## Sulfatase domain-containing protein (ARSB), Gallus gallus

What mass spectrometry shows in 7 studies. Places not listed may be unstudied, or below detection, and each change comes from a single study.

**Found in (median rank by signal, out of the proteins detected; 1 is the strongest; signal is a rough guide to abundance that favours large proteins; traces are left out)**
- liver | #1300 of 5300 (1 study)
- embryonic fibroblasts | #1400 of 2300 (1 study)
- bursa of Fabricius (Gallus gallus with Reticuloendotheliosis virus) | #3100 of 5600 (1 study)
- chondrogenic micromass culture | #3300 of 5900 (1 study)
- DT40 cells | #3700 of 6100 (1 study)
- brain | #4200 of 6300 (1 study)

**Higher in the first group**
- day 15 vs day 1 of chondrogenic culture, in chondrogenic micromass cultures from chicken embryonic limb bud chondroprogenitor cells: 8.1x (n=3)
- day 6 vs day 1 of chondrogenic culture, in chondrogenic micromass cultures from chicken embryonic limb bud chondroprogenitor cells: 5.5x (n=3)

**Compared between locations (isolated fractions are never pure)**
- migrasomes (collagen) vs cell body, in Gallus gallus embryo cells: 2.2x higher (n=3)
- migrasomes (trypsin) vs cell body, in Gallus gallus embryo cells: 2.3x higher (n=2)